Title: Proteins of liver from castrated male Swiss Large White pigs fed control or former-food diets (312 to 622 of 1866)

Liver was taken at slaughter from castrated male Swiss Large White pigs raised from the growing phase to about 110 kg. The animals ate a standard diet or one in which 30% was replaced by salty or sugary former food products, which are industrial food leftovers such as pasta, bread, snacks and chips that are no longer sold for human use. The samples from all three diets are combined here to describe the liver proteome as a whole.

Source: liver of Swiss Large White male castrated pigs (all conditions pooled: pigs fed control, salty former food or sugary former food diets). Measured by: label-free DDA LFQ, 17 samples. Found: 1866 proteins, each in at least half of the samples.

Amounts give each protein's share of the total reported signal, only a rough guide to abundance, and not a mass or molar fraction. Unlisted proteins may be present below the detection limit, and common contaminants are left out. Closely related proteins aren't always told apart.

rank	gene	accession	protein name	amount (ppm)	detected in
312	ATP5PO	Q2EN81	ATP synthase peripheral stalk subunit OSCP, mitochondrial	500	17/17
313	UQCRC2	A0A5G2REY8	Ubiquinol-cytochrome c reductase core protein 2	500	17/17
314	GLDC	F1SMN8	Glycine cleavage system P protein	500	17/17
315	PGRMC1	Q95250	Membrane-associated progesterone receptor component 1	500	17/17
316	ILVBL	F1SAN6	2-hydroxyacyl-CoA lyase 2	490	17/17
317	PCK1	A0A4X1UM84	Phosphoenolpyruvate carboxykinase, cytosolic [GTP]	490	17/17
318	DHRS4	Q8WNV7	Dehydrogenase/reductase SDR family member 4	480	17/17
319	ECHDC1	F1S2X3	Ethylmalonyl-CoA decarboxylase 1	480	17/17
320	ALDOA	A0A287B8F3	Fructose-bisphosphate aldolase	470	17/17
321	RPSA	Q4GWZ2	Small ribosomal subunit protein uS2	470	17/17
322	NAPRT1	M3TYR7	Nicotinate phosphoribosyltransferase	470	17/17
323	CFL1	P10668	Cofilin-1	470	17/17
324	EEF1G	Q29387	Elongation factor 1-gamma	470	17/17
325	RPL4	F1SJJ5	60S ribosomal protein L4	470	17/17
326	ACSS3	A0A287AQR2	propionate--CoA ligase	470	17/17
327	TXNDC5	A0A287ARZ1	Thioredoxin domain containing 5	460	17/17
328	LOC100624788	A0A8W4F8Y7	UDP-glycosyltransferases domain-containing protein	460	17/17
329	POR	P04175	NADPH--cytochrome P450 reductase	460	17/17
330	HPX	P50828	Hemopexin	460	17/17
331	PHB1	F2Z543	Prohibitin	450	17/17
332	HSP90AB1	A0A286ZKC5	Heat shock protein 90 alpha family class B member 1	450	17/17
333	ABAT	P80147	4-aminobutyrate aminotransferase, mitochondrial	450	17/17
334	CYP1A2	F1SJ26	Cytochrome P450 1A	450	17/17
335	INMT	A0A287B0Z8	Indolethylamine N-methyltransferase isoform 1	450	17/17
336	BCAT2	F1RL80	branched-chain-amino-acid transaminase	450	17/17
337	ACTN1	A0A8W4FMI4	Actinin alpha 1	440	17/17
338	HAO2	A0A287BQZ1	Hydroxyacid oxidase 2	440	17/17
339	AGXT	F1SHW5	Alanine--glyoxylate aminotransferase	440	17/17
340	LOC100623255	A0A8W4FI10	UDP-glucuronosyltransferase	440	17/17
341	ECHDC2	A0A8W4FGH0	Enoyl-CoA hydratase domain containing 2	440	17/17
342	GCKR	A0A286ZZP4	Glucokinase regulator	440	17/17
343	PRDX4	F1SQ01	Peroxiredoxin 4	430	17/17
344	AHSG	P29700	Alpha-2-HS-glycoprotein	430	17/17
345	AIFM1	A0A5G2R2C9	Apoptosis inducing factor mitochondria associated 1	430	17/17
346	GPX1	Q8MJ14	Glutathione peroxidase 1	420	17/17
347	ECI2	F1RWZ4	Enoyl-CoA delta isomerase 2	410	17/17
348	HRG	A0A8W4FPY4	Histidine rich glycoprotein	410	17/17
349	ADHFE1	F1RTZ1	Hydroxyacid-oxoacid transhydrogenase, mitochondrial	410	17/17
350	AK2	A0A287AH85	Adenylate kinase 2, mitochondrial	400	17/17
351	ATP5F1C	A0A287AHM1	ATP synthase subunit gamma	400	17/17
352	HMGB1	P12682	High mobility group protein B1	400	17/17
353	XDH	F1S3Y7	Xanthine dehydrogenase/oxidase	400	17/17
354	RPS3A	F2Z5C7	40S ribosomal protein S3a	400	17/17
355	SDHB	Q007T0	Succinate dehydrogenase [ubiquinone] iron-sulfur subunit, mitochondrial	400	17/17
356	LMNA	A0A287AE06	Lamin A/C	400	17/17
357	VCL	P26234	Vinculin	400	17/17
358	SULT1A3	I3LLX8	Sulfotransferase	390	17/17
359	RPS3	Q0Z8U2	Small ribosomal subunit protein uS3	390	17/17
360	UGT2B31	I3LBU0	UDP-glucuronosyltransferase	390	17/17
361	ACSS2	F1S4Y0	propionate--CoA ligase	390	17/17
362	ACADL	P79274	Long-chain specific acyl-CoA dehydrogenase, mitochondrial	390	17/17
363	DBI	P12026	Acyl-CoA-binding protein	390	17/17
364	DLD	P09623	Dihydrolipoyl dehydrogenase, mitochondrial	390	17/17
365	HNRNPU	A0A286ZP67	Heterogeneous nuclear ribonucleoprotein U	390	17/17
366	KHK	I3LVE1	Ketohexokinase	390	17/17
367	DDOST	Q29381	Dolichyl-diphosphooligosaccharide--protein glycosyltransferase 48 kDa subunit	380	17/17
368	CAP1	F1SMC0	Adenylyl cyclase-associated protein	380	17/17
369	UQCRC1	F1SKM0	Ubiquinol-cytochrome c reductase core protein 1	380	17/17
370	A0A286ZJP7	A0A286ZJP7	Translation elongation factor IF5A C-terminal domain-containing protein	380	17/17
371	BDH2	A0A286ZSA7	3-hydroxybutyrate dehydrogenase 2	380	17/17
372	RPN2	Q9GL01	Dolichyl-diphosphooligosaccharide--protein glycosyltransferase subunit 2	380	17/17
373	GC	A0A287AHK1	Vitamin D-binding protein	380	17/17
374	TXN	P82460	Thioredoxin	380	17/17
375	TUBB4B	A0A5G2QGK1	Tubulin beta chain	380	17/17
376	CP	A0A287A718	Ceruloplasmin	380	17/17
377	CA2	F1RXC2	Carbonic anhydrase	370	17/17
378	RPL7	A0A287A8T0	60S ribosomal protein L7	370	17/17
379	RPL7A	A0A287BM53	60S ribosomal protein L7a	370	17/17
380	DHRS11	F1S1B9	Dehydrogenase/reductase 11	370	17/17
381	PPA1	A0A5G2QKC9	inorganic diphosphatase	360	17/17
382	COX4I1	Q95283	Cytochrome c oxidase subunit 4 isoform 1, mitochondrial	360	17/17
383	NME2	Q2EN76	Nucleoside diphosphate kinase B	360	17/17
384	PGD	P14332	6-phosphogluconate dehydrogenase, decarboxylating	360	17/17
385	ATP5PD	A0A287B4I0	ATP synthase subunit d, mitochondrial	360	17/17
386	RPL6	Q2YGT9	Large ribosomal subunit protein eL6	350	17/17
387	NAXD	A0A480VIL3	ATP-dependent (S)-NAD(P)H-hydrate dehydratase	350	17/17
388	ASGR1	I3LLB6	Asialoglycoprotein receptor 1	340	17/17
389	ACTB	Q6QAQ1	Actin, cytoplasmic 1	340	16/17
390	SLC25A1	A0A5G2QHR5	Solute carrier family 25 member 1	340	17/17
391	HNRNPK	A0A287A699	Heterogeneous nuclear ribonucleoprotein K	340	17/17
392	TUFM	F1RFI1	Elongation factor Tu	340	17/17
393	APOE	P18650	Apolipoprotein E	340	17/17
394	RACK1	P63246	Small ribosomal subunit protein RACK1	340	17/17
395	RPS8	F2Z5F5	40S ribosomal protein S8	340	17/17
396	HP	Q8SPS7	Haptoglobin	340	17/17
397	SOD2	P28768	Superoxide dismutase [Mn], mitochondrial	340	17/17
398	ECHDC3	F1RUP0	Enoyl-CoA hydratase domain containing 3	330	17/17
399	SHMT2	A0A287BKR2	Serine hydroxymethyltransferase	330	17/17
400	VDAC2	Q9MZ15	Non-selective voltage-gated ion channel VDAC2	330	17/17
401	RBP4	P27485	Retinol-binding protein 4	330	17/17
402	ATIC	B3VMR0	Bifunctional purine biosynthesis protein ATIC	330	17/17
403	LOC110259328	A0A287BRK6	Phylloquinone omega-hydroxylase CYP4F2-like	320	17/17
404	ADK	A0A5G2R0F5	Adenosine kinase	320	17/17
405	SDSL	A0A286ZID0	L-serine ammonia-lyase	320	17/17
406	A0A5G2RBF9	A0A5G2RBF9	Glutathione S-transferase	320	17/17
407	APMAP	A0A287A6K7	Adipocyte plasma membrane-associated protein	320	17/17
408	BPHL	A0A5G2R9J7	Biphenyl hydrolase like	310	17/17
409	ATP1A1	P05024	Sodium/potassium-transporting ATPase subunit alpha-1	310	17/17
410	LACTB2	F1RU12	Endoribonuclease LACTB2	310	17/17
411	RPL5	A0A287ASD0	60S ribosomal protein L5	310	17/17
412	GCAT	F1SKL8	Glycine C-acetyltransferase	310	17/17
413	RPL3	Q29293	Large ribosomal subunit protein uL3	310	17/17
414	TALDO1	Q29593	Transaldolase	310	17/17
415	PLG	P06867	Plasminogen	310	17/17
416	CTSB	A1E295	Cathepsin B	310	17/17
417	VAT1	I3L9V2	Synaptic vesicle membrane protein VAT-1 homolog	300	17/17
418	RPS2	I3LJ87	40S ribosomal protein S2	300	17/17
419	PTGR2	A0A8W4FN05	Prostaglandin reductase 2	300	17/17
420	A0A5G2QCL1	A0A5G2QCL1	Complement C4A (Rodgers blood group)	300	17/17
421	CS	P00889	Citrate synthase, mitochondrial	300	17/17
422	AK3	F1SK45	GTP:AMP phosphotransferase AK3, mitochondrial	300	17/17
423	PLS3	K7GQS5	Plastin 3	300	17/17
424	PHB2	A0A5G2QT83	Prohibitin	290	17/17
425	RPS4X	A0A287B771	40S ribosomal protein S4	290	17/17
426	YWHAG	F2Z4Z1	14-3-3 domain-containing protein	290	17/17
427	NSDHL	F1S2D0	NAD(P) dependent steroid dehydrogenase-like	290	17/17
428	RPS18	P62272	Small ribosomal subunit protein uS13	290	17/17
429	ACAD11	F1SNT1	Acyl-CoA dehydrogenase family member 11	280	17/17
430	ERP29	F1RJM2	Endoplasmic reticulum resident protein 29	280	17/17
431	TTC38	F1SM81	Tetratricopeptide repeat protein 38	280	17/17
432	TTR	P50390	Transthyretin	280	17/17
433	A0A8W4FKJ9	A0A8W4FKJ9	Ig-like domain-containing protein	280	17/17
434	CCT3	F1RP17	T-complex protein 1 subunit gamma	280	17/17
435	STOM	A0A287B310	Stomatin	280	17/17
436	MT-CO2	P50667	Cytochrome c oxidase subunit 2	280	17/17
437	QPRT	I3LK75	Nicotinate-nucleotide pyrophosphorylase [carboxylating]	280	17/17
438	CHDH	F1SH89	Choline dehydrogenase	270	17/17
439	YWHAZ	A0A8W4FCA3	Tyrosine 3-monooxygenase/tryptophan 5-monooxygenase activation protein zeta	270	17/17
440	GLYCTK	F1SIX9	Glycerate kinase	270	17/17
441	TAGLN2	F1RJ93	Transgelin	270	17/17
442	SLC25A10	A0A287ASR0	Solute carrier family 25 member 10	270	17/17
443	HAGH	A0A287AZ17	Hydroxyacylglutathione hydrolase	270	17/17
444	UBA1	A0A5K1U589	E1 ubiquitin-activating enzyme	270	17/17
445	SCLY	A0A5G2QTL9	Selenocysteine lyase	270	17/17
446	ST13	A0A287B8B1	ST13 Hsp70 interacting protein	270	17/17
447	RPLP0	Q29214	Large ribosomal subunit protein uL10	270	17/17
448	LMAN1	F1SMS8	Lectin, mannose binding 1	270	17/17
449	CCT6A	I3L9J4	Chaperonin containing TCP1 subunit 6A	270	17/17
450	EIF4A1	A0A287A8V1	ATP-dependent RNA helicase	260	17/17
451	CCT2	D0G0C8	T-complex protein 1 subunit beta	260	17/17
452	RPL8	F2Z567	60S ribosomal protein L8	260	17/17
453	NPM1	A0A5G2QKS9	Nucleophosmin	260	17/17
454	CMPK1	Q29561	UMP-CMP kinase	260	17/17
455	AMDHD1	A0A5G2R936	imidazolonepropionase	260	17/17
456	MTCH2	A0A8W4FC22	Mitochondrial carrier homolog 2	260	17/17
457	SAR1B	Q5PYH3	Small COPII coat GTPase SAR1B	260	17/17
458	TMEM205	A0A287BCE5	Transmembrane protein 205	260	17/17
459	GSN	P20305	Gelsolin	260	17/17
460	HOGA1	F1S8X9	4-hydroxy-2-oxoglutarate aldolase, mitochondrial	260	17/17
461	RPL10A	P53027	Large ribosomal subunit protein uL1	260	17/17
462	I3LSD3	I3LSD3	60S ribosomal protein L13	250	17/17
463	PCBP1	A0A8W4FAT6	Poly(rC) binding protein 1	250	17/17
464	HSPG2	A0A286ZHV7	Heparan sulfate proteoglycan 2	250	17/17
465	ALDH1B1	F1ST54	Aldehyde dehydrogenase 1 family member B1	250	17/17
466	RPL18	Q95342	Large ribosomal subunit protein eL18	250	17/17
467	RPS17	Q6QAP7	Small ribosomal subunit protein eS17	250	17/17
468	H1-0	A0A287BQW3	H1.0 linker histone	250	17/17
469	ARHGDIA	E7EI20	Rho GDP dissociation inhibitor alpha	250	17/17
470	AHNAK	A0A287A608	AHNAK nucleoprotein	250	17/17
471	COPA	F1RJX8	Coatomer subunit alpha	250	17/17
472	GLUL	P46410	Glutamine synthetase	250	17/17
473	CALD1	F1SNH3	Caldesmon 1	250	17/17
474	SFXN1	A5A761	Sideroflexin-1	250	17/17
475	HMGCS2	O02734	Hydroxymethylglutaryl-CoA synthase, mitochondrial	250	17/17
476	SEC23A	F1SHL3	Protein transport protein SEC23	250	17/17
477	HEBP1	Q5ISC6	Heme-binding protein 1	240	17/17
478	RPL23	P62831	Large ribosomal subunit protein uL14	240	17/17
479	ATP5PB	A0A5G2RAC9	ATP synthase subunit b	240	17/17
480	RAN	F1RFQ7	GTP-binding nuclear protein Ran	240	17/17
481	LOC100515185	A0A287B8D4	Bile acid-CoA:amino acid N-acyltransferase	240	17/17
482	ENOSF1	I3LC92	L-fuconate dehydratase	240	17/17
483	RPS6	F2Z5Q6	40S ribosomal protein S6	240	17/17
484	SERPINC1	A0A5G2QUE0	Antithrombin-III	240	17/17
485	LOC100513982	F1SLH4	Retinol dehydrogenase 12	240	17/17
486	PRKCSH	F1S596	Glucosidase 2 subunit beta	240	17/17
487	TGM2	A0A5G2R416	Transglutaminase 2	240	17/17
488	RPL12	A0A287AJH8	60S ribosomal protein L12	240	17/17
489	CCT8	I3LCA2	T-complex protein 1 subunit theta	240	17/17
490	EEF1D	A0A5G2QUG9	Eukaryotic translation elongation factor 1 delta	240	17/17
491	RPL10	Q29195	Large ribosomal subunit protein uL16	230	17/17
492	RPS19	F1RGG1	40S ribosomal protein S19	230	17/17
493	A1BG	A0A287AAD5	Alpha-1-B glycoprotein	230	17/17
494	CORO1B	F1RUX1	Coronin	230	17/17
495	RPS13	P62279	Small ribosomal subunit protein uS15	230	17/17
496	RPL27A	F1RGC0	60S ribosomal protein L27a	230	17/17
497	SERPINB1	P80229	Leukocyte elastase inhibitor	230	17/17
498	SLC25A3	F1SQT3	Phosphate carrier protein, mitochondrial	230	17/17
499	CPOX	F1SK95	coproporphyrinogen oxidase	230	17/17
500	ANXA2	P19620	Annexin A2	220	17/17
501	RPS11	F2Z4Y8	40S ribosomal protein S11	220	17/17
502	PLEC	A0A287A8C7	Plectin	220	17/17
503	ABCB11	F1S1W3	ATP binding cassette subfamily B member 11	220	17/17
504	RDX	A0A287BHA1	Radixin	220	17/17
505	DAO	P00371	D-amino-acid oxidase	220	17/17
506	PAICS	F1RTV5	PurE domain-containing protein	220	17/17
507	RPL27	A1XQU5	Large ribosomal subunit protein eL27	220	17/17
508	RPS5	F2Z5E6	40S ribosomal protein S5	210	17/17
509	RDH16	A0A287A319	Retinol dehydrogenase 16	210	11/17
510	PON1	A0A480SQW7	Paraoxonase	210	17/17
511	HYOU1	A0A286ZIH0	Hypoxia up-regulated 1	210	17/17
512	GLRX	P12309	Glutaredoxin-1	210	17/17
513	FKBP1A	Q2VTP6	peptidylprolyl isomerase	210	17/17
514	LONP1	A0A5G2R1I5	Lon protease homolog, mitochondrial	210	17/17
515	RPS14	A0A287BHE7	40S ribosomal protein S14	210	17/17
516	RPS12	P46405	Small ribosomal subunit protein eS12	210	17/17
517	CBS	A0A287AYK3	Cystathionine beta-synthase	210	17/17
518	MCCC2	A0A8W4FIP3	methylcrotonoyl-CoA carboxylase	210	17/17
519	H6PD	A0A5G2QKC3	Hexose-6-phosphate dehydrogenase/glucose 1-dehydrogenase	210	17/17
520	PDZK1	F1SDD5	PDZ domain containing 1	210	17/17
521	SLCO1B3	I3LP63	Solute carrier organic anion transporter family member	210	17/17
522	CRAT	A0A286ZRC3	Carnitine O-acetyltransferase	210	17/17
523	ATP5MF	Q95339	ATP synthase F(0) complex subunit f, mitochondrial	200	17/17
524	APOH	A0A286ZFW3	Beta-2-glycoprotein 1	200	17/17
525	ACOT13	F1RUE0	Acyl-CoA thioesterase 13	200	17/17
526	ASPDH	F1RH12	Aspartate dehydrogenase domain-containing protein	200	17/17
527	SLC27A2	F1SQH7	Solute carrier family 27 (Fatty acid transporter) member 2	200	17/17
528	RPS16	Q29201	Small ribosomal subunit protein uS9	200	17/17
529	RPL22	P67985	Large ribosomal subunit protein eL22	200	17/17
530	RPL24	A0A5G2QUI7	Ribosomal protein L24	200	17/17
531	MYL6	P60662	Myosin light polypeptide 6	200	17/17
532	CCT7	D0G0C9	T-complex protein 1 subunit eta	200	17/17
533	RPL14	A1XQU3	Large ribosomal subunit protein eL14	200	17/17
534	GCLC	F1RZV7	Glutamate--cysteine ligase	200	17/17
535	ATOX1	D0G0C7	Antioxidant protein 1 homolog (Yeast)	200	17/17
536	XYLB	A0A5G2QZP7	Xylulose kinase	200	17/17
537	LOC110256441	A0A900P5B2	Uncharacterized protein	200	17/17
538	MGST3	Q2EN77	Microsomal glutathione S-transferase 3	200	17/17
539	COX6C	A1XQT2	Cytochrome c oxidase subunit 6C	200	17/17
540	CTNNA1	A0A5G2QP27	Catenin alpha 1	200	17/17
541	CCT5	I3LR32	T-complex protein 1 subunit epsilon	200	17/17
542	MMUT	A0A287BA08	Methylmalonyl-CoA mutase, mitochondrial	190	17/17
543	RPS7	I3L5B2	40S ribosomal protein S7	190	17/17
544	CNDP2	F1SNL7	Carnosine dipeptidase 2	190	17/17
545	CCT4	A0A5G2QN54	T-complex protein 1 subunit delta	190	17/17
546	ACAD8	A0A8W4FBI6	Acyl-CoA dehydrogenase family member 8	190	17/17
547	RPL15	P79324	Large ribosomal subunit protein eL15	190	17/17
548	GBA3	A0A480QKC9	Glucosylceramidase beta 3	190	17/17
549	F1RMF6	F1RMF6	Glycine N-acyltransferase-like protein	190	16/17
550	HSD17B12	I3LJY8	Hydroxysteroid 17-beta dehydrogenase 12	190	17/17
551	DPYD	Q28943	Dihydropyrimidine dehydrogenase [NADP(+)]	190	17/17
552	ERP44	A0A287B4Y1	Endoplasmic reticulum protein 44	190	17/17
553	RPS9	Q29197	Small ribosomal subunit protein uS4	190	17/17
554	PABPC1	A0A286ZZL8	Polyadenylate-binding protein	190	17/17
555	GYS2	A0A287B5W1	Glycogen [starch] synthase	190	17/17
556	SFPQ	A0A287A4F2	Splicing factor proline and glutamine rich	190	17/17
557	NDUFA4	I3LJI1	Cytochrome c oxidase subunit NDUFA4	190	17/17
558	PTBP1	Q29099	Polypyrimidine tract-binding protein 1	190	17/17
559	COL6A1	I3LS72	Collagen type VI alpha 1 chain	190	17/17
560	A0A8W4FLE1	A0A8W4FLE1	60S ribosomal protein L13a	190	17/17
561	ECH1	A0A287AE42	Enoyl-CoA hydratase 1	180	17/17
562	RAB14	Q52NJ6	Ras-related protein Rab-14	180	17/17
563	GSTP1	P80031	Glutathione S-transferase P	180	17/17
564	HIBCH	A0A5G2REV7	3-hydroxyisobutyryl-CoA hydrolase	180	17/17
565	HNRNPM	A0A287BL93	Heteroous nuclear ribonucleoprotein M	180	17/17
566	CARNS1	F1RUY9	Carnosine synthase 1	180	17/17
567	KYAT3	A0A287BSQ5	Kynurenine aminotransferase 3	180	17/17
568	RHOA	I3LVS7	Ras homolog family member A	180	17/17
569	TM6SF2	A0A287ACW9	Transmembrane 6 superfamily member 2	180	15/17
570	HDLBP	A0A8W4FKC7	High density lipoprotein binding protein	180	17/17
571	COX6B	F1RLH7	Cytochrome c oxidase subunit	180	17/17
572	PKM	A0A287AQJ5	Pyruvate kinase	180	17/17
573	PGM2	F1S4K7	Phosphoglucomutase 2	180	17/17
574	SLC25A5	F2Z565	ADP/ATP translocase	180	17/17
575	ANXA5	F2Z5C1	Annexin	180	17/17
576	ABCC6	A0A8W4FQN4	ABC-type glutathione-S-conjugate transporter	180	17/17
577	CLIC4	A0A287ADH9	Chloride intracellular channel protein	180	17/17
578	DARS1	A0A8W4FEH7	Aspartate--tRNA ligase, cytoplasmic	180	17/17
579	SLC45A2	A0A5G2RFV6	Solute carrier family 45 member 2	180	17/17
580	RPL23A	A0A286ZL51	Ribosomal protein L23a	180	17/17
581	NPEPPS	A0A5G2QES1	Aminopeptidase	180	17/17
582	ACAD10	F1RL48	Acyl-CoA dehydrogenase family member 10	180	17/17
583	MCCC1	A0A5G2R755	Methylcrotonyl-CoA carboxylase subunit 1	180	17/17
584	EBP	D0G6S5	EBP cholestenol delta-isomerase	180	17/17
585	HYI	A0A480XGR1	Putative hydroxypyruvate isomerase	180	17/17
586	TCP1	A0A287AJY2	T-complex protein 1 subunit alpha	180	17/17
587	DHX9	K7GND3	RNA helicase	180	17/17
588	MRC1	F1RWA3	Mannose receptor C-type 1	170	17/17
589	GSR	A0A5G2QCB4	Glutathione reductase	170	17/17
590	GPD1L	A0A5G2QYS6	Glycerol-3-phosphate dehydrogenase	170	17/17
591	HNRNPA3	A0A8W4FMX4	RRM domain-containing protein	170	17/17
592	PPA2	I3LFE8	inorganic diphosphatase	170	17/17
593	SULT1C4	I3LC84	Sulfotransferase	170	17/17
594	CFB	Q03710	Complement factor B	170	17/17
595	SDHC	D0VWV4	Succinate dehydrogenase cytochrome b560 subunit, mitochondrial	170	17/17
596	TECR	A0A5G2QTJ4	very-long-chain enoyl-CoA reductase	170	17/17
597	PSME1	Q64L94	Proteasome activator complex subunit 1	170	17/17
598	ITIH3	A0A287BQK2	Inter-alpha-trypsin inhibitor heavy chain 3	170	17/17
599	HSPA4	F1RI15	Heat shock 70 kDa protein 4	170	17/17
600	H2AC6	A0A480SJY5	Histone H2A	170	17/17
601	CMBL	A0A287A6V9	Carboxymethylenebutenolidase homolog	170	17/17
602	RNH1	P10775	Ribonuclease inhibitor	170	17/17
603	FERMT2	A0A287AD53	FERM domain containing kindlin 2	170	17/17
604	A0A075B7H9	A0A075B7H9	Ig-like domain-containing protein	170	17/17
605	HMGCS1	A0A5G2QC33	Hydroxymethylglutaryl-CoA synthase	170	17/17
606	TMED10	A0A286ZV95	Transmembrane emp24 domain-containing protein 10	170	17/17
607	AKR1E2	P82125	1,5-anhydro-D-fructose reductase	170	17/17
608	NDUFS1	A0A287ARY3	NADH-ubiquinone oxidoreductase 75 kDa subunit, mitochondrial	170	17/17
609	PNPO	A0A287BB89	pyridoxal 5-phosphate synthase	160	17/17
610	RPS20	A1XQU9	Small ribosomal subunit protein uS10	160	17/17
611	MYH14	I3LV99	Myosin heavy chain 14	160	17/17
612	RPL30	F2Z554	60S ribosomal protein L30	160	17/17
613	FAAH	A0A287B2N9	fatty acid amide hydrolase	160	17/17
614	VTN	P48819	Vitronectin	160	17/17
615	LYPLA1	F1RSG9	palmitoyl-protein hydrolase	160	17/17
616	LOC100152150	F1RX88	Sulfotransferase	160	17/17
617	A0A5G2Q9Q5	A0A5G2Q9Q5	Glutathione S-transferase	160	17/17
618	RDH11	F1SA24	Retinol dehydrogenase 11	150	17/17
619	MIF	P80928	Macrophage migration inhibitory factor	150	17/17
620	EPRS1	A0A286ZQW0	Glutamyl-prolyl-tRNA synthetase 1	150	17/17
621	HNRNPF	F1RG16	Heterogeneous nuclear ribonucleoprotein F	150	17/17
622	DHRS7	F1SSI2	Dehydrogenase/reductase 7	150	17/17